## Oryctolagus cuniculus Sulfurtransferase (A0A5F9C8S6)

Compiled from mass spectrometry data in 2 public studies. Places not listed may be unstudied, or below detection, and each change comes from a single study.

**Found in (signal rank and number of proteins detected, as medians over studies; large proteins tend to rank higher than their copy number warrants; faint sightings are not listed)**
* liver (Oryctolagus cuniculus with Rabbit haemorrhagic disease virus) [#370 of 1200 (1 study)]
* liver [#420 of 1100 (1 study)]
* heart left ventricle [#930 of 4300 (1 study)]